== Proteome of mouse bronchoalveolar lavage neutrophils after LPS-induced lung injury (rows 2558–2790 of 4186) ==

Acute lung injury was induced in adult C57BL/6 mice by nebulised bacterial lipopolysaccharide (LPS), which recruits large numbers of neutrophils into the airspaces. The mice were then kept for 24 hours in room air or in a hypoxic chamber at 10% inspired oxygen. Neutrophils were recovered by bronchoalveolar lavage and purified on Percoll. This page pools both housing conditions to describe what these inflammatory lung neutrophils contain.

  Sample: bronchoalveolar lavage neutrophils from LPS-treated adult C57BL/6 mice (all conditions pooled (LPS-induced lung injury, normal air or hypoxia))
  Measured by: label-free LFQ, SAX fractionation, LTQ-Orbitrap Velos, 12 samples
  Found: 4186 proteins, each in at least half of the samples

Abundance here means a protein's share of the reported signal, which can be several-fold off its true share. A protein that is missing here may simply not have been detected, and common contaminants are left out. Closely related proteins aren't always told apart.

{"Rank": 2558, "Gene": "Bag5", "Name": "BAG family molecular chaperone regulator 5", "Share (ppm)": 12}
{"Rank": 2559, "Gene": "Spata13", "Name": "Spermatogenesis-associated protein 13", "Share (ppm)": 12}
{"Rank": 2560, "Gene": "Ifi35", "Name": "Interferon-induced 35 kDa protein homolog", "Share (ppm)": 12}
{"Rank": 2561, "Gene": "Mtmr12", "Name": "Myotubularin-related protein 12", "Share (ppm)": 12}
{"Rank": 2562, "Gene": "IntS13", "Name": "Integrator complex subunit 13", "Share (ppm)": 12}
{"Rank": 2563, "Gene": "U2surp", "Name": "U2 snRNP-associated SURP motif-containing protein", "Share (ppm)": 12}
{"Rank": 2564, "Gene": "Nsun2", "Name": "RNA cytosine C(5)-methyltransferase NSUN2", "Share (ppm)": 12}
{"Rank": 2565, "Gene": "Man2c1", "Name": "Alpha-mannosidase 2C1", "Share (ppm)": 12}
{"Rank": 2566, "Gene": "Tm9sf4", "Name": "Transmembrane 9 superfamily member 4", "Share (ppm)": 12}
{"Rank": 2567, "Gene": "Bpnt1", "Name": "3'(2'),5'-bisphosphate nucleotidase 1", "Share (ppm)": 12}
{"Rank": 2568, "Gene": "Fcgr2", "Name": "Low affinity immunoglobulin gamma Fc region receptor II", "Share (ppm)": 12}
{"Rank": 2569, "Gene": "Rpl37a", "Name": "Large ribosomal subunit protein eL43", "Share (ppm)": 12}
{"Rank": 2570, "Gene": "Tbc1d2b", "Name": "TBC1 domain family member 2B", "Share (ppm)": 11}
{"Rank": 2571, "Gene": "Ngly1", "Name": "Peptide-N(4)-(N-acetyl-beta-glucosaminyl)asparagine amidase", "Share (ppm)": 11}
{"Rank": 2572, "Gene": "Ufsp2", "Name": "Ufm1-specific protease 2", "Share (ppm)": 11}
{"Rank": 2573, "Gene": "Psph", "Name": "Phosphoserine phosphatase", "Share (ppm)": 11}
{"Rank": 2574, "Gene": "Cnot11", "Name": "CCR4-NOT transcription complex subunit 11", "Share (ppm)": 11}
{"Rank": 2575, "Gene": "Pex5", "Name": "Peroxisomal targeting signal 1 receptor", "Share (ppm)": 11}
{"Rank": 2576, "Gene": "Daglb", "Name": "Diacylglycerol lipase-beta", "Share (ppm)": 11}
{"Rank": 2577, "Gene": "App", "Name": "Amyloid-beta precursor protein", "Share (ppm)": 11}
{"Rank": 2578, "Gene": "Thoc1", "Name": "THO complex subunit 1", "Share (ppm)": 11}
{"Rank": 2579, "Gene": "C2cd5", "Name": "C2 domain-containing protein 5", "Share (ppm)": 11}
{"Rank": 2580, "Gene": "Wbp11", "Name": "WW domain-binding protein 11", "Share (ppm)": 11}
{"Rank": 2581, "Gene": "Atad2b", "Name": "ATPase family, AAA domain containing 2B", "Share (ppm)": 11}
{"Rank": 2582, "Gene": "Nutf2", "Name": "Nuclear transport factor 2", "Share (ppm)": 11}
{"Rank": 2583, "Gene": "Aifm2", "Name": "Ferroptosis suppressor protein 1", "Share (ppm)": 11}
{"Rank": 2584, "Gene": "Hip1", "Name": "Huntingtin-interacting protein 1", "Share (ppm)": 11}
{"Rank": 2585, "Gene": "Sort1", "Name": "Sortilin", "Share (ppm)": 11}
{"Rank": 2586, "Gene": "Gclc", "Name": "Glutamate--cysteine ligase catalytic subunit", "Share (ppm)": 11}
{"Rank": 2587, "Gene": "Trappc4", "Name": "Trafficking protein particle complex subunit 4", "Share (ppm)": 11}
{"Rank": 2588, "Gene": "Cfap20", "Name": "Cilia- and flagella-associated protein 20", "Share (ppm)": 11}
{"Rank": 2589, "Gene": "Vps18", "Name": "Vacuolar protein sorting-associated protein 18 homolog", "Share (ppm)": 11}
{"Rank": 2590, "Gene": "Smarca2", "Name": "SWI/SNF-related matrix-associated actin-dependent regulator of chromatin subfamily A member 2", "Share (ppm)": 11}
{"Rank": 2591, "Gene": "Fn1", "Name": "Fibronectin", "Share (ppm)": 11}
{"Rank": 2592, "Gene": "Bcl10", "Name": "B-cell lymphoma/leukemia 10", "Share (ppm)": 11}
{"Rank": 2593, "Gene": "Ldah", "Name": "Lipid droplet-associated hydrolase", "Share (ppm)": 11}
{"Rank": 2594, "Gene": "Ptrh2", "Name": "Peptidyl-tRNA hydrolase 2, mitochondrial", "Share (ppm)": 11}
{"Rank": 2595, "Gene": "Zfr", "Name": "Zinc finger RNA-binding protein", "Share (ppm)": 11}
{"Rank": 2596, "Gene": "Exosc7", "Name": "Exosome complex exonuclease RRP42", "Share (ppm)": 11}
{"Rank": 2597, "Gene": "Dlg1", "Name": "Disks large homolog 1", "Share (ppm)": 11}
{"Rank": 2598, "Gene": "Malt1", "Name": "Mucosa-associated lymphoid tissue lymphoma translocation protein 1 homolog", "Share (ppm)": 11}
{"Rank": 2599, "Gene": "Atxn2l", "Name": "Ataxin-2-like protein", "Share (ppm)": 11}
{"Rank": 2600, "Gene": "Znf830", "Name": "Zinc finger protein 830", "Share (ppm)": 11}
{"Rank": 2601, "Gene": "Ppie", "Name": "Peptidyl-prolyl cis-trans isomerase E", "Share (ppm)": 11}
{"Rank": 2602, "Gene": "Aup1", "Name": "Lipid droplet-regulating VLDL assembly factor AUP1", "Share (ppm)": 11}
{"Rank": 2603, "Gene": "Cnot7", "Name": "CCR4-NOT transcription complex subunit 7", "Share (ppm)": 11}
{"Rank": 2604, "Gene": "Gpat3", "Name": "Glycerol-3-phosphate acyltransferase 3", "Share (ppm)": 11}
{"Rank": 2605, "Gene": "Pik3r5", "Name": "Phosphoinositide 3-kinase regulatory subunit 5", "Share (ppm)": 11}
{"Rank": 2606, "Gene": "Wdr44", "Name": "WD repeat-containing protein 44", "Share (ppm)": 11}
{"Rank": 2607, "Gene": "Gbp3", "Name": "Guanylate-binding protein 3", "Share (ppm)": 11}
{"Rank": 2608, "Gene": "Tuba1a/Tuba3a", "Name": "Tubulin alpha-1A chain", "Share (ppm)": 11}
{"Rank": 2609, "Gene": "Erlin1", "Name": "Erlin-1", "Share (ppm)": 11}
{"Rank": 2610, "Gene": "Ube2q1", "Name": "Ubiquitin-conjugating enzyme E2 Q1", "Share (ppm)": 11}
{"Rank": 2611, "Gene": "Tdrd7", "Name": "Tudor domain-containing protein 7", "Share (ppm)": 11}
{"Rank": 2612, "Gene": "Cpsf7", "Name": "Cleavage and polyadenylation specificity factor subunit 7", "Share (ppm)": 11}
{"Rank": 2613, "Gene": "Pcif1", "Name": "mRNA (2'-O-methyladenosine-N(6)-)-methyltransferase", "Share (ppm)": 11}
{"Rank": 2614, "Gene": "Rsl1d1", "Name": "Ribosomal L1 domain-containing protein 1", "Share (ppm)": 11}
{"Rank": 2615, "Gene": "Cul4a", "Name": "Cullin-4A", "Share (ppm)": 11}
{"Rank": 2616, "Gene": "Memo1", "Name": "Protein MEMO1", "Share (ppm)": 11}
{"Rank": 2617, "Gene": "Psme4", "Name": "Proteasome activator complex subunit 4", "Share (ppm)": 11}
{"Rank": 2618, "Gene": "Ak3", "Name": "GTP:AMP phosphotransferase AK3, mitochondrial", "Share (ppm)": 11}
{"Rank": 2619, "Gene": "Chd1", "Name": "Chromodomain-helicase-DNA-binding protein 1", "Share (ppm)": 11}
{"Rank": 2620, "Gene": "Taf6", "Name": "Transcription initiation factor TFIID subunit 6", "Share (ppm)": 11}
{"Rank": 2621, "Gene": "Vps13a", "Name": "Intermembrane lipid transfer protein VPS13A", "Share (ppm)": 11}
{"Rank": 2622, "Gene": "Skic3", "Name": "Superkiller complex protein 3", "Share (ppm)": 11}
{"Rank": 2623, "Gene": "Phf5a", "Name": "PHD finger-like domain-containing protein 5A", "Share (ppm)": 11}
{"Rank": 2624, "Gene": "Unc45a", "Name": "Protein unc-45 homolog A", "Share (ppm)": 11}
{"Rank": 2625, "Gene": "Arid1b", "Name": "AT-rich interactive domain-containing protein 1B", "Share (ppm)": 11}
{"Rank": 2626, "Gene": "Agpat1", "Name": "1-acyl-sn-glycerol-3-phosphate acyltransferase alpha", "Share (ppm)": 11}
{"Rank": 2627, "Gene": "Abca13", "Name": "ATP-binding cassette sub-family A member 13", "Share (ppm)": 11}
{"Rank": 2628, "Gene": "Ppil1", "Name": "Peptidyl-prolyl cis-trans isomerase-like 1", "Share (ppm)": 11}
{"Rank": 2629, "Gene": "Chst12", "Name": "Carbohydrate sulfotransferase 12", "Share (ppm)": 11}
{"Rank": 2630, "Gene": "Rnf114", "Name": "E3 ubiquitin-protein ligase RNF114", "Share (ppm)": 11}
{"Rank": 2631, "Gene": "Ptgr2", "Name": "Prostaglandin reductase 2", "Share (ppm)": 11}
{"Rank": 2632, "Gene": "Prkra", "Name": "Interferon-inducible double-stranded RNA-dependent protein kinase activator A", "Share (ppm)": 11}
{"Rank": 2633, "Gene": "Clec4d", "Name": "C-type lectin domain family 4 member D", "Share (ppm)": 11}
{"Rank": 2634, "Gene": "Shoc2", "Name": "Leucine-rich repeat protein SHOC-2", "Share (ppm)": 11}
{"Rank": 2635, "Gene": "Acp6", "Name": "Lysophosphatidic acid phosphatase type 6", "Share (ppm)": 11}
{"Rank": 2636, "Gene": "Drap1", "Name": "Dr1-associated corepressor", "Share (ppm)": 11}
{"Rank": 2637, "Gene": "S100a13", "Name": "Protein S100-A13", "Share (ppm)": 11}
{"Rank": 2638, "Gene": "A2BFA6", "Name": "", "Share (ppm)": 11}
{"Rank": 2639, "Gene": "Pabpc4", "Name": "Polyadenylate-binding protein", "Share (ppm)": 11}
{"Rank": 2640, "Gene": "Prrc2c", "Name": "Protein PRRC2C", "Share (ppm)": 11}
{"Rank": 2641, "Gene": "Nr3c1", "Name": "Glucocorticoid receptor", "Share (ppm)": 11}
{"Rank": 2642, "Gene": "Osgep", "Name": "tRNA N6-adenosine threonylcarbamoyltransferase", "Share (ppm)": 11}
{"Rank": 2643, "Gene": "Erbin", "Name": "Erbin", "Share (ppm)": 11}
{"Rank": 2644, "Gene": "Dpm1", "Name": "Dolichol-phosphate mannosyltransferase subunit 1", "Share (ppm)": 11}
{"Rank": 2645, "Gene": "Snx17", "Name": "Sorting nexin-17", "Share (ppm)": 11}
{"Rank": 2646, "Gene": "Cd2bp2", "Name": "CD2 antigen cytoplasmic tail-binding protein 2", "Share (ppm)": 11}
{"Rank": 2647, "Gene": "Stx2", "Name": "Syntaxin-2", "Share (ppm)": 11}
{"Rank": 2648, "Gene": "Slc66a3", "Name": "Solute carrier family 66 member 3", "Share (ppm)": 11}
{"Rank": 2649, "Gene": "Mtco1", "Name": "Cytochrome c oxidase subunit 1", "Share (ppm)": 11}
{"Rank": 2650, "Gene": "Nhp2", "Name": "H/ACA ribonucleoprotein complex subunit 2", "Share (ppm)": 11}
{"Rank": 2651, "Gene": "Cog3", "Name": "Conserved oligomeric Golgi complex subunit 3", "Share (ppm)": 11}
{"Rank": 2652, "Gene": "Snrpg", "Name": "Small nuclear ribonucleoprotein G", "Share (ppm)": 11}
{"Rank": 2653, "Gene": "Rnf31", "Name": "E3 ubiquitin-protein ligase RNF31", "Share (ppm)": 11}
{"Rank": 2654, "Gene": "Srrm2", "Name": "Serine/arginine repetitive matrix protein 2", "Share (ppm)": 11}
{"Rank": 2655, "Gene": "Rnf13", "Name": "E3 ubiquitin-protein ligase RNF13", "Share (ppm)": 11}
{"Rank": 2656, "Gene": "Nras", "Name": "GTPase NRas", "Share (ppm)": 11}
{"Rank": 2657, "Gene": "Lancl1", "Name": "Glutathione S-transferase LANCL1", "Share (ppm)": 11}
{"Rank": 2658, "Gene": "Usp3", "Name": "Ubiquitin carboxyl-terminal hydrolase 3", "Share (ppm)": 11}
{"Rank": 2659, "Gene": "Chmp6", "Name": "Charged multivesicular body protein 6", "Share (ppm)": 10}
{"Rank": 2660, "Gene": "Helz2", "Name": "3'-5' exoribonuclease HELZ2", "Share (ppm)": 10}
{"Rank": 2661, "Gene": "Fkbp8", "Name": "Peptidyl-prolyl cis-trans isomerase FKBP8", "Share (ppm)": 10}
{"Rank": 2662, "Gene": "Sdf2", "Name": "Stromal cell-derived factor 2", "Share (ppm)": 10}
{"Rank": 2663, "Gene": "Mknk1", "Name": "non-specific serine/threonine protein kinase", "Share (ppm)": 10}
{"Rank": 2664, "Gene": "Ndufa12", "Name": "NADH dehydrogenase [ubiquinone] 1 alpha subcomplex subunit 12", "Share (ppm)": 10}
{"Rank": 2665, "Gene": "Cog2", "Name": "Conserved oligomeric Golgi complex subunit 2", "Share (ppm)": 10}
{"Rank": 2666, "Gene": "Ado", "Name": "2-aminoethanethiol dioxygenase", "Share (ppm)": 10}
{"Rank": 2667, "Gene": "Slc12a6", "Name": "Solute carrier family 12 member 6", "Share (ppm)": 10}
{"Rank": 2668, "Gene": "Ndufb7", "Name": "NADH dehydrogenase [ubiquinone] 1 beta subcomplex subunit 7", "Share (ppm)": 10}
{"Rank": 2669, "Gene": "Cnp", "Name": "2',3'-cyclic-nucleotide 3'-phosphodiesterase", "Share (ppm)": 10}
{"Rank": 2670, "Gene": "Cog4", "Name": "Conserved oligomeric Golgi complex subunit 4", "Share (ppm)": 10}
{"Rank": 2671, "Gene": "Efr3a", "Name": "Protein EFR3 homolog A", "Share (ppm)": 10}
{"Rank": 2672, "Gene": "Evi2b", "Name": "Protein EVI2B", "Share (ppm)": 10}
{"Rank": 2673, "Gene": "Atp6ap1", "Name": "V-type proton ATPase subunit S1", "Share (ppm)": 10}
{"Rank": 2674, "Gene": "Hsd17b8", "Name": "(3R)-3-hydroxyacyl-CoA dehydrogenase", "Share (ppm)": 10}
{"Rank": 2675, "Gene": "Dennd4a", "Name": "DENN domain containing 4A", "Share (ppm)": 10}
{"Rank": 2676, "Gene": "Srsf9", "Name": "Serine/arginine-rich splicing factor 9", "Share (ppm)": 10}
{"Rank": 2677, "Gene": "Scly", "Name": "Selenocysteine lyase", "Share (ppm)": 10}
{"Rank": 2678, "Gene": "Galk2", "Name": "N-acetylgalactosamine kinase", "Share (ppm)": 10}
{"Rank": 2679, "Gene": "Guk1", "Name": "Guanylate kinase", "Share (ppm)": 10}
{"Rank": 2680, "Gene": "Rbm5", "Name": "RNA-binding protein 5", "Share (ppm)": 10}
{"Rank": 2681, "Gene": "Slc4a1", "Name": "Band 3 anion transport protein", "Share (ppm)": 10}
{"Rank": 2682, "Gene": "Lpcat3", "Name": "Lysophospholipid acyltransferase 5", "Share (ppm)": 10}
{"Rank": 2683, "Gene": "Rbck1", "Name": "RanBP-type and C3HC4-type zinc finger-containing protein 1", "Share (ppm)": 10}
{"Rank": 2684, "Gene": "Trap1", "Name": "Heat shock protein 75 kDa, mitochondrial", "Share (ppm)": 10}
{"Rank": 2685, "Gene": "Lrrc57", "Name": "Leucine-rich repeat-containing protein 57", "Share (ppm)": 10}
{"Rank": 2686, "Gene": "Brms1", "Name": "Breast cancer metastasis-suppressor 1 homolog", "Share (ppm)": 10}
{"Rank": 2687, "Gene": "Chkb", "Name": "Choline/ethanolamine kinase", "Share (ppm)": 10}
{"Rank": 2688, "Gene": "F6SCV1", "Name": "", "Share (ppm)": 10}
{"Rank": 2689, "Gene": "Mindy2", "Name": "Ubiquitin carboxyl-terminal hydrolase MINDY-2", "Share (ppm)": 10}
{"Rank": 2690, "Gene": "Rab37", "Name": "Ras-related protein Rab-37", "Share (ppm)": 10}
{"Rank": 2691, "Gene": "Tmem120a", "Name": "Transmembrane protein 120A", "Share (ppm)": 10}
{"Rank": 2692, "Gene": "Ddx60", "Name": "DExD/H box helicase 60", "Share (ppm)": 10}
{"Rank": 2693, "Gene": "Gpaa1", "Name": "GPI-anchor transamidase component GPAA1", "Share (ppm)": 10}
{"Rank": 2694, "Gene": "Samm50", "Name": "Sorting and assembly machinery component 50 homolog", "Share (ppm)": 10}
{"Rank": 2695, "Gene": "Cep128", "Name": "Centrosomal protein of 128 kDa", "Share (ppm)": 10}
{"Rank": 2696, "Gene": "Tgfbi", "Name": "Transforming growth factor-beta-induced protein ig-h3", "Share (ppm)": 10}
{"Rank": 2697, "Gene": "Alox15", "Name": "Polyunsaturated fatty acid lipoxygenase ALOX15", "Share (ppm)": 10}
{"Rank": 2698, "Gene": "Pin1", "Name": "Peptidyl-prolyl cis-trans isomerase NIMA-interacting 1", "Share (ppm)": 10}
{"Rank": 2699, "Gene": "Arpc5l", "Name": "Actin-related protein 2/3 complex subunit 5-like protein", "Share (ppm)": 10}
{"Rank": 2700, "Gene": "Rplp2", "Name": "Large ribosomal subunit protein P2", "Share (ppm)": 10}
{"Rank": 2701, "Gene": "Zfyve27", "Name": "Protrudin", "Share (ppm)": 10}
{"Rank": 2702, "Gene": "Hpx", "Name": "Hemopexin", "Share (ppm)": 10}
{"Rank": 2703, "Gene": "Sh3bp2", "Name": "SH3 domain-binding protein 2", "Share (ppm)": 10}
{"Rank": 2704, "Gene": "Vps51", "Name": "Vacuolar protein sorting-associated protein 51 homolog", "Share (ppm)": 9.9}
{"Rank": 2705, "Gene": "Rab22a", "Name": "Ras-related protein Rab-22A", "Share (ppm)": 9.9}
{"Rank": 2706, "Gene": "Wls", "Name": "Protein wntless homolog", "Share (ppm)": 9.9}
{"Rank": 2707, "Gene": "Clec5a", "Name": "C-type lectin domain family 5 member A", "Share (ppm)": 9.9}
{"Rank": 2708, "Gene": "Ubxn7", "Name": "UBX domain-containing protein 7", "Share (ppm)": 9.9}
{"Rank": 2709, "Gene": "Gba2", "Name": "Non-lysosomal glucosylceramidase", "Share (ppm)": 9.9}
{"Rank": 2710, "Gene": "Septin1", "Name": "Septin-1", "Share (ppm)": 9.9}
{"Rank": 2711, "Gene": "Tm6sf1", "Name": "Transmembrane 6 superfamily member 1", "Share (ppm)": 9.9}
{"Rank": 2712, "Gene": "Slc16a1", "Name": "Monocarboxylate transporter 1", "Share (ppm)": 9.9}
{"Rank": 2713, "Gene": "Kdm1a", "Name": "Lysine-specific histone demethylase 1A", "Share (ppm)": 9.9}
{"Rank": 2714, "Gene": "Tab1", "Name": "TGF-beta-activated kinase 1 and MAP3K7-binding protein 1", "Share (ppm)": 9.9}
{"Rank": 2715, "Gene": "Cpsf4", "Name": "Cleavage and polyadenylation specificity factor subunit 4", "Share (ppm)": 9.8}
{"Rank": 2716, "Gene": "Slc2a1", "Name": "Solute carrier family 2, facilitated glucose transporter member 1", "Share (ppm)": 9.8}
{"Rank": 2717, "Gene": "Mmgt1", "Name": "ER membrane protein complex subunit 5", "Share (ppm)": 9.8}
{"Rank": 2718, "Gene": "Aspscr1", "Name": "Tether containing UBX domain for GLUT4", "Share (ppm)": 9.8}
{"Rank": 2719, "Gene": "Upf2", "Name": "Regulator of nonsense transcripts 2", "Share (ppm)": 9.8}
{"Rank": 2720, "Gene": "Ndufa8", "Name": "NADH dehydrogenase [ubiquinone] 1 alpha subcomplex subunit 8", "Share (ppm)": 9.8}
{"Rank": 2721, "Gene": "Lpcat1", "Name": "Lysophosphatidylcholine acyltransferase 1", "Share (ppm)": 9.8}
{"Rank": 2722, "Gene": "Prkar2a", "Name": "cAMP-dependent protein kinase type II-alpha regulatory subunit", "Share (ppm)": 9.8}
{"Rank": 2723, "Gene": "Cenpi", "Name": "Centromere protein I", "Share (ppm)": 9.8}
{"Rank": 2724, "Gene": "Map4", "Name": "Microtubule-associated protein 4", "Share (ppm)": 9.7}
{"Rank": 2725, "Gene": "Ddx3y", "Name": "ATP-dependent RNA helicase DDX3Y", "Share (ppm)": 9.7}
{"Rank": 2726, "Gene": "Smg8", "Name": "Nonsense-mediated mRNA decay factor SMG8", "Share (ppm)": 9.7}
{"Rank": 2727, "Gene": "Pigk", "Name": "GPI-anchor transamidase", "Share (ppm)": 9.7}
{"Rank": 2728, "Gene": "Gltp", "Name": "Glycolipid transfer protein", "Share (ppm)": 9.7}
{"Rank": 2729, "Gene": "Ighm", "Name": "Immunoglobulin heavy constant mu", "Share (ppm)": 9.7}
{"Rank": 2730, "Gene": "Tbc1d10b", "Name": "TBC1 domain family member 10B", "Share (ppm)": 9.7}
{"Rank": 2731, "Gene": "Aktip", "Name": "AKT-interacting protein", "Share (ppm)": 9.7}
{"Rank": 2732, "Gene": "Ndufa9", "Name": "NADH dehydrogenase [ubiquinone] 1 alpha subcomplex subunit 9, mitochondrial", "Share (ppm)": 9.7}
{"Rank": 2733, "Gene": "Nop9", "Name": "Nucleolar protein 9", "Share (ppm)": 9.7}
{"Rank": 2734, "Gene": "Arid3a", "Name": "AT-rich interactive domain-containing protein 3A", "Share (ppm)": 9.7}
{"Rank": 2735, "Gene": "Mesd", "Name": "LRP chaperone MESD", "Share (ppm)": 9.6}
{"Rank": 2736, "Gene": "Dgkh", "Name": "Diacylglycerol kinase eta", "Share (ppm)": 9.6}
{"Rank": 2737, "Gene": "Tnfrsf1b", "Name": "Tumor necrosis factor receptor superfamily member 1B", "Share (ppm)": 9.6}
{"Rank": 2738, "Gene": "Ndufs2", "Name": "NADH dehydrogenase [ubiquinone] iron-sulfur protein 2, mitochondrial", "Share (ppm)": 9.6}
{"Rank": 2739, "Gene": "Btf3", "Name": "Transcription factor BTF3", "Share (ppm)": 9.6}
{"Rank": 2740, "Gene": "Rfc4", "Name": "Replication factor C subunit 4", "Share (ppm)": 9.6}
{"Rank": 2741, "Gene": "Rpa2", "Name": "Replication protein A 32 kDa subunit", "Share (ppm)": 9.6}
{"Rank": 2742, "Gene": "Rwdd1", "Name": "RWD domain-containing protein 1", "Share (ppm)": 9.6}
{"Rank": 2743, "Gene": "Apoa1", "Name": "Apolipoprotein A-I", "Share (ppm)": 9.6}
{"Rank": 2744, "Gene": "Lemd2", "Name": "LEM domain-containing protein 2", "Share (ppm)": 9.6}
{"Rank": 2745, "Gene": "Get4", "Name": "Golgi to ER traffic protein 4 homolog", "Share (ppm)": 9.6}
{"Rank": 2746, "Gene": "Atg16l1", "Name": "Autophagy-related protein 16-1", "Share (ppm)": 9.6}
{"Rank": 2747, "Gene": "Arid4a", "Name": "AT-rich interactive domain-containing protein 4A", "Share (ppm)": 9.6}
{"Rank": 2748, "Gene": "Nubp2", "Name": "Cytosolic Fe-S cluster assembly factor NUBP2", "Share (ppm)": 9.5}
{"Rank": 2749, "Gene": "Nudt3", "Name": "Diphosphoinositol polyphosphate phosphohydrolase 1", "Share (ppm)": 9.5}
{"Rank": 2750, "Gene": "Tigar", "Name": "Fructose-2,6-bisphosphatase TIGAR", "Share (ppm)": 9.5}
{"Rank": 2751, "Gene": "Ncoa5", "Name": "Nuclear receptor coactivator 5", "Share (ppm)": 9.5}
{"Rank": 2752, "Gene": "Syngr2", "Name": "Synaptogyrin-2", "Share (ppm)": 9.5}
{"Rank": 2753, "Gene": "Dennd2d", "Name": "DENN domain-containing protein 2D", "Share (ppm)": 9.5}
{"Rank": 2754, "Gene": "Ctdsp1", "Name": "Carboxy-terminal domain RNA polymerase II polypeptide A small phosphatase 1", "Share (ppm)": 9.5}
{"Rank": 2755, "Gene": "Ube2f", "Name": "NEDD8-conjugating enzyme UBE2F", "Share (ppm)": 9.5}
{"Rank": 2756, "Gene": "Ints7", "Name": "Integrator complex subunit 7", "Share (ppm)": 9.5}
{"Rank": 2757, "Gene": "Tnpo2", "Name": "Transportin-2", "Share (ppm)": 9.5}
{"Rank": 2758, "Gene": "Abcf2", "Name": "ATP-binding cassette sub-family F member 2", "Share (ppm)": 9.5}
{"Rank": 2759, "Gene": "Mff", "Name": "Mitochondrial fission factor", "Share (ppm)": 9.4}
{"Rank": 2760, "Gene": "Mthfsl", "Name": "5-formyltetrahydrofolate cyclo-ligase", "Share (ppm)": 9.4}
{"Rank": 2761, "Gene": "Ntpcr", "Name": "Cancer-related nucleoside-triphosphatase homolog", "Share (ppm)": 9.4}
{"Rank": 2762, "Gene": "Atp5pd", "Name": "ATP synthase peripheral stalk subunit d, mitochondrial", "Share (ppm)": 9.4}
{"Rank": 2763, "Gene": "Scfd2", "Name": "Sec1 family domain-containing protein 2", "Share (ppm)": 9.4}
{"Rank": 2764, "Gene": "Rbl2", "Name": "Retinoblastoma-like protein 2", "Share (ppm)": 9.4}
{"Rank": 2765, "Gene": "Aldh1a1", "Name": "Aldehyde dehydrogenase 1A1", "Share (ppm)": 9.3}
{"Rank": 2766, "Gene": "Hdac3", "Name": "Histone deacetylase 3", "Share (ppm)": 9.3}
{"Rank": 2767, "Gene": "Lamtor2", "Name": "Ragulator complex protein LAMTOR2", "Share (ppm)": 9.3}
{"Rank": 2768, "Gene": "Ndst1", "Name": "Bifunctional heparan sulfate N-deacetylase/N-sulfotransferase 1", "Share (ppm)": 9.3}
{"Rank": 2769, "Gene": "Dglucy", "Name": "D-glutamate cyclase, mitochondrial", "Share (ppm)": 9.3}
{"Rank": 2770, "Gene": "Dhx8", "Name": "ATP-dependent RNA helicase DHX8", "Share (ppm)": 9.3}
{"Rank": 2771, "Gene": "Mgll", "Name": "Monoglyceride lipase", "Share (ppm)": 9.3}
{"Rank": 2772, "Gene": "Micu1", "Name": "Calcium uptake protein 1, mitochondrial", "Share (ppm)": 9.3}
{"Rank": 2773, "Gene": "Mgl2", "Name": "Macrophage galactose N-acetyl-galactosamine specific lectin 2", "Share (ppm)": 9.3}
{"Rank": 2774, "Gene": "Clasp2", "Name": "CLIP-associating protein 2", "Share (ppm)": 9.3}
{"Rank": 2775, "Gene": "Ptgs2", "Name": "Prostaglandin G/H synthase 2", "Share (ppm)": 9.2}
{"Rank": 2776, "Gene": "Fbxw11/Btrc", "Name": "F-box/WD repeat-containing protein 11", "Share (ppm)": 9.2}
{"Rank": 2777, "Gene": "Golga4", "Name": "Golgin subfamily A member 4", "Share (ppm)": 9.2}
{"Rank": 2778, "Gene": "Scaf4", "Name": "SR-related and CTD-associated factor 4", "Share (ppm)": 9.2}
{"Rank": 2779, "Gene": "Lyz1", "Name": "Lysozyme C-1", "Share (ppm)": 9.2}
{"Rank": 2780, "Gene": "Sirpb1b", "Name": "Tyrosine-protein phosphatase non-receptor type substrate 1", "Share (ppm)": 9.2}
{"Rank": 2781, "Gene": "Znf22", "Name": "Zinc finger protein 22", "Share (ppm)": 9.2}
{"Rank": 2782, "Gene": "Tp53rkb", "Name": "EKC/KEOPS complex subunit Tp53rkb", "Share (ppm)": 9.2}
{"Rank": 2783, "Gene": "Rap2b", "Name": "Ras-related protein Rap-2b", "Share (ppm)": 9.2}
{"Rank": 2784, "Gene": "Stx5", "Name": "Syntaxin-5", "Share (ppm)": 9.2}
{"Rank": 2785, "Gene": "Npc1", "Name": "NPC intracellular cholesterol transporter 1", "Share (ppm)": 9.1}
{"Rank": 2786, "Gene": "Atg4b", "Name": "Cysteine protease", "Share (ppm)": 9.1}
{"Rank": 2787, "Gene": "Trappc13", "Name": "Trafficking protein particle complex subunit 13", "Share (ppm)": 9.1}
{"Rank": 2788, "Gene": "Ntaq1", "Name": "Protein N-terminal glutamine amidohydrolase", "Share (ppm)": 9.1}
{"Rank": 2789, "Gene": "Rybp", "Name": "RING1 and YY1-binding protein", "Share (ppm)": 9.1}
{"Rank": 2790, "Gene": "Bles03", "Name": "UPF0696 protein C11orf68 homolog", "Share (ppm)": 9.1}